PDX11, Probable pyridoxal 5'-phosphate synthase subunit PDX1.1, Oryza sativa [Q69LA6]

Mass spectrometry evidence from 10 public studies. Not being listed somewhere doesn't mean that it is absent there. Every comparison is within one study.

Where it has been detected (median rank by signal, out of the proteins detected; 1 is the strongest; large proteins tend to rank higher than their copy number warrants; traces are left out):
- cultured cells; #38 of 1900 (1 study)
- leaf; #240 of 6200 (7 studies, 94 to 3100)
- leaf (Oryza sativa with Magnaporthe oryzae); #180 of 2300 (1 study)
- seedling; #400 of 4200 (1 study)
- anther; #450 of 1700 (1 study)
- seed; #1600 of 6000 (1 study)

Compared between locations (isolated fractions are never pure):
- seed vs leaf, in Oryza sativa: 3.1x lower (n=3)